ZBTB9, Zinc finger and BTB domain-containing protein 9, Homo sapiens [Q96C00]

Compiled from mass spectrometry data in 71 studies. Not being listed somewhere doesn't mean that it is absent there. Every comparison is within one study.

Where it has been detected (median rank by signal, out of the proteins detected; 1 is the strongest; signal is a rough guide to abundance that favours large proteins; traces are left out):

  MDA-MB-468 cells; no. 3900 of 11000 (1 study)
  Flp-In T-REx 293 cells; no. 3600 of 8300 (1 study)
  D283 Med cells; no. 4300 of 9600 (1 study)
  microglia; no. 3800 of 7200 (1 study)
  K562 cells; no. 3800 of 6100 (2 studies, 2700 to 4900)
  hESC-derived organoids; no. 4100 of 7200 (1 study)
  iPSC-derived cardiomyocytes; no. 5500 of 11000 (1 study)
  embryonic stem cells; no. 4400 of 6900 (3 studies, 3600 to 6500)
  induced pluripotent stem cells; no. 4800 of 7900 (8 studies, middle half 4500 to 5100)
  HEK293T cells; no. 4700 of 7800 (5 studies, 2900 to 5300)
  KYSE-270 cells; no. 4900 of 8300 (1 study)
  HCT116 cells; no. 5000 of 8700 (3 studies, 4800 to 6100)
  MCF7 cells; no. 5200 of 8900 (1 study)
  trophectoderm-like cells; no. 5300 of 8600 (1 study)
  T-ALL cells; no. 4900 of 7500 (1 study)
  1321N1 cells; no. 6300 of 11000 (1 study)
  embryoid bodies; no. 6000 of 9500 (1 study)
  HEK293 cells; no. 6000 of 9000 (3 studies, 5600 to 7400)
  SW480 cells; no. 5800 of 8500 (1 study)
  LS180 cells; no. 6900 of 11000 (1 study)
  Huh7 cells; no. 7200 of 11000 (1 study)
  SK-MEL-28 cells; no. 7300 of 11000 (1 study)

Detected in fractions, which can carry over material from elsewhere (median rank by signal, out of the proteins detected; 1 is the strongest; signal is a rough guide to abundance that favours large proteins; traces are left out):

  HEK293F cells, nucleus; no. 1500 of 5100 (1 study)

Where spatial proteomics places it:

  nucleus; NCI-H1568 cells, NCI-H1975 cells, NCI-H2009 cells, NCI-H727 cells
  nucleoplasm; HEK293 cells

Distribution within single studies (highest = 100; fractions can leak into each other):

  fractions of neural stem cells: nucleus 100, whole 48, cytosol 39

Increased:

  primary B cells isolated from human peripheral blood and cultured | EBV infection (2 days) vs uninfected | 1.6× (n=3)
  human HMC3 microglial cells | narciclasine (24 h) vs DMSO | 2.1× (n=3)
  human HMC3 microglial cells | Torin2 (24 h) vs DMSO | 1.9× (n=3)
  human Jurkat T cells | activation for 6 h vs unstimulated | 2.9× (n=3)
  human Jurkat T cells | activation for 18 h vs unstimulated | 2.5× (n=3)
  early-stage non-small cell lung cancer tumours | large cell neuroendocrine carcinoma vs adenocarcinoma | 1.4× (n=10)
  IL-2 expanded human MAIT cells isolated from blood and cultured | stimulation (anti-CD3/CD28, IL-12, IL-18, 18 h) vs IL-2 only | 2.4× (n=4)

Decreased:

  human A431 epidermoid carcinoma cells | gefitinib (48 h) vs untreated, both with control siRNA | 1.4× (n=3)
  embryoid bodies differentiated from human hi12 iPSCs vs human hi12 induced pluripotent stem cells | embryoid bodies vs iPSCs | 1.4× (n=3)
  embryoid bodies differentiated from human HS980 embryonic stem cells vs human HS980 embryonic stem cells | embryoid body differentiation vs undifferentiated stem cells | 1.7× (n=3)
  human HCC827 lung adenocarcinoma cells | gefitinib-resistant HCC827/GR vs parental HCC827 | quantified only in HCC827 parental (n=3)
  proliferative early-passage human IMR90 lung fibroblasts | serum starvation (0.01% FBS, 1 day) vs complete medium | 2.2× (n=3)
  human IMR90 lung fibroblasts | replicative senescent vs proliferative cells | 1.5× (n=4)
  H9 human embryonic stem cells differentiating into induced neurons by NGN2 induction | day 2 vs day 0 of neuronal differentiation | 1.5× (n=2)
  H9 human embryonic stem cells differentiating into induced neurons by NGN2 induction | day 4 vs day 0 of neuronal differentiation | 1.4× (n=2)
  H9 human embryonic stem cells differentiating into induced neurons by NGN2 induction | day 6 vs day 0 of neuronal differentiation | 1.4× (n=2)
  H9 human embryonic stem cells differentiating into induced neurons by NGN2 induction | day 8 vs day 0 of neuronal differentiation | 1.4× (n=2); this study has 2 more such comparisons
  human iPSC-derived cells carrying doxycycline-inducible NGN2, cultured feeder-free | day 7 of neuronal induction vs undifferentiated iPSCs | 2.4× (n=3)
  human iPSC-derived cells carrying doxycycline-inducible NGN2, cultured feeder-free | day 14 of neuronal induction vs undifferentiated iPSCs | 2.8× (n=3)
  human induced pluripotent stem cells differentiated into keratinocytes in culture | day 17 of differentiation vs day 0 | quantified only in Day 0 (n=5)
  human KOLF2.1J iPSCs differentiated into neurons in culture | day 7 of neuronal differentiation vs undifferentiated iPSCs | 2.9× (n=5)
  human KOLF2.1J iPSCs differentiated into neurons in culture | day 10 of neuronal differentiation vs undifferentiated iPSCs | 5.7× (n=5)
  human KOLF2.1J iPSCs differentiated into neurons in culture | day 14 of neuronal differentiation vs undifferentiated iPSCs | 6.7× (n=5)
  human KOLF2.1J iPSCs differentiated into neurons in culture | day 21 of neuronal differentiation vs undifferentiated iPSCs | 5.8× (n=5)
  human KOLF2.1J iPSCs differentiated into neurons in culture | day 28 of neuronal differentiation vs undifferentiated iPSCs | 10× (n=5)
  human Ff-I01 iPSCs differentiated into hepatocyte-like cells in 2D culture | day 13 of differentiation vs day 0 iPSCs | 1.8× (n=3)
  human Ff-I01 iPSCs differentiated into hepatocyte-like cells in 2D culture | day 17 of differentiation vs day 0 iPSCs | 2.8× (n=2)
  human Ff-I01 iPSCs differentiated into hepatocyte-like cells in 2D culture | day 21 of differentiation vs day 0 iPSCs | 3.8× (n=3)
  human K029A melanoma cells | chronic BRAF-inhibitor resistant vs parental, both DMSO-treated | 1.6× (n=3)
  lysosomes isolated by Lyso-IP from human K562 CRISPRi cells (total lysosomal extract) | ATP6V1E1 knockdown vs non-targeting control | 2.1× (n=3)
  human MCF7 breast cancer cells | tamoxifen-resistant (TAMR) vs parental, both serum-starved and unstimulated | 1.6× (n=3)
  human NCI-H660 cells | compound T (48 h) vs DMSO | 1.6× (n=3)
  human PANC-1 pancreatic cancer cells | PRLX-93936 (500 nM, 10 h) vs DMSO | 1.9× (n=3)
  human PANC-1 pancreatic cancer cells | RMC-7977 (168 h) vs DMSO | 1.7× (n=3)
  human SK-N-BE2 neuroblastoma cells expressing Cas9 | MPP8 knockout vs non-targeting control | quantified only in NTC control (n=3)
  human SW1222 colorectal cancer cells | hypoxia vs normoxia, both at pH 6.4 | 1.9× (n=3)
  human SW1222 colorectal cancer cells | acidic pH 6.4 vs pH 7.4, both in hypoxia | 2.1× (n=3)
  human U251 glioblastoma cells under continuous temozolomide treatment | temozolomide for 6 days vs untreated | 2.7× (n=5)
  human U251 glioblastoma cells under continuous temozolomide treatment | temozolomide for 10 days vs untreated | 2.6× (n=5)

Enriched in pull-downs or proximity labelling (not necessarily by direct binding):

  streptavidin pull-downs of BioID-labelled proteins from human Flp-In T-REx 293 cells | PIH1D1 BioID vs EGFP BioID, starvation | 2.9× (n=3)
  streptavidin pull-downs of BioID-labelled proteins from human Flp-In T-REx 293 cells | UXT BioID vs EGFP BioID, starvation | 2.3× (n=3)
  BioID proximity-labeling pull-downs from human Flp-In T-REx 293 cells | BirA-ADAR1 p110 EAA mutant vs BirA-GFP, untreated | quantified only in p110 EAA untreated (n=3)
  BioID proximity-labeling pull-downs from human Flp-In T-REx 293 cells | BirA-ADAR1 p110 EAA mutant vs BirA-GFP, both interferon alpha 2a treated | quantified only in p110 EAA IFN (n=3)
  BioID proximity-labeling pull-downs from human Flp-In T-REx 293 cells | BirA-ADAR1 p110 EAA mutant vs BirA-GFP, both poly(I:C) treated | quantified only in p110 EAA poly(I:C) (n=3)
  streptavidin pull-downs from human HEK-293 cells expressing AP-ubiquitin and BirA constructs | BirA-RAD18 vs BirA control, both UV-exposed with biotin | 2.1× (n=3)
  streptavidin pull-downs from human HEK293T cells transiently expressing BirA* fusion proteins | BirA*-CoREST1 pull-down vs BirA*-NLS | 2.2× (n=3)
  streptavidin pull-downs of biotinylated proteins from human HEK293T cells | N-terminal BirA-PAX3-FOXO1 proximity labelling vs BirA alone | quantified only in N-BirA PAX3-FOXO1 (n=4)
  streptavidin pull-downs of biotinylated proteins from human HEK293T cells | C-terminal BirA-PAX3-FOXO1 proximity labelling vs BirA alone | quantified only in C-BirA PAX3-FOXO1 (n=4)
  centrosome-bait immunoprecipitates from iPSC-derived human neural stem cells (day 15) | CEP63 pull-down vs no-antibody control, DMSO-treated | quantified only in CEP63 DMSO (n=4)
  streptavidin pull-downs of BioID fusions from human LNCaP cells | FOXA1-BioID vs GFP-BioID | 5.1× (n=3)
  neutravidin pull-downs of biotinylated proteins from human NB4 cells expressing BirA ligase | C/EBPα p42-BirA vs BirA alone | 4.8× (n=8)
  neutravidin pull-downs of biotinylated proteins from human NB4 cells expressing BirA ligase | C/EBPα p30-BirA vs BirA alone | 4.1× (n=4)
  streptavidin pull-downs of biotinylated proteins from human RKO cells expressing TurboID-TRIM52 vs streptavidin pull-downs of biotinylated proteins from human RKO cells expressing TurboID-EGFP | TurboID-TRIM52 pull-down vs TurboID-EGFP pull-down, both with epoxomicin | 9.6× (n=3)
  Ni-NTA pull-downs of RNF4-TULIP2 constructs from human U2OS cells | RNF4-TULIP2 pull-down vs RNF4-TULIP2-ΔGG pull-down | quantified only in RNF4-TULIP2 (n=2)
  immunoprecipitates from human U2OS cells | anti-SUMO2/3 IP vs control IgG IP, in wild-type cells | quantified only in WT SUMO2/3 IP (n=3)
  immunoprecipitates from human U2OS cells | anti-SUMO2/3 IP vs control IgG IP, in SENP3 knockout cells | quantified only in KO SUMO2/3 IP (n=3)
  streptavidin pull-downs from human U2OS Flp-In T-REx cells expressing TurboID fusions, induced with tetracycline for 24 h | TurboID-Δ133p53β pull-down vs TurboID alone | quantified only in Δ133p53β (n=3)

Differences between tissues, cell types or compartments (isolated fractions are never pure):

  Homo sapiens CD4+ T cells | nucleus vs cytosol, resting cells | 3.2× higher (n=3)
  Homo sapiens HEK293F cells | nuclear fraction vs cytoplasmic fraction | quantified only in nucleus input (n=4)
  human neural stem cells | nucleus vs whole cell input | 2× higher (n=4)
  human neural stem cells | nucleus vs cytosol | 2.5× higher (n=4)

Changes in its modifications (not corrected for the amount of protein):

  S13 phosphorylation (Q96C00): human DLD-1 cells | 10% serum (10 min) vs untreated | 2.2× higher (n=4)
  S13 phosphorylation (Q96C00): human HaCaT cells | 10% serum (10 min) vs untreated | 3.2× higher (n=4)
  S13 phosphorylation (Q96C00): human ML-1 cells | 10% serum (10 min) vs untreated | 3.5× higher (n=4)
  T376 phosphorylation (Q96C00): human PANC-1 pancreatic carcinoma cells | vvDD-IL2 vaccinia virus infection vs mock | 1.4× lower (n=4)